## Homo sapiens SPIN2A, Spindlin-2A

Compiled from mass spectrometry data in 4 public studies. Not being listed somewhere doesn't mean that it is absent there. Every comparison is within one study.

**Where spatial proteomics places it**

* nucleus [U2OS cells]

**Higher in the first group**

* ALKAL2 with lorlatinib vs ALKAL2 alone, 24 h, in human NB1 neuroblastoma cells: 1.3x (n=2)

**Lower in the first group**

* NCGC-6782 (1 µM, 24 h) vs DMSO, in human HT-1080 cells: 4.9x (n=4)
* Ngn2-induced neurons (18 days) vs hiPSCs, in human hiPSC-derived Ngn2-induced neurons vs human hiPSCs: 3.2x (n=2)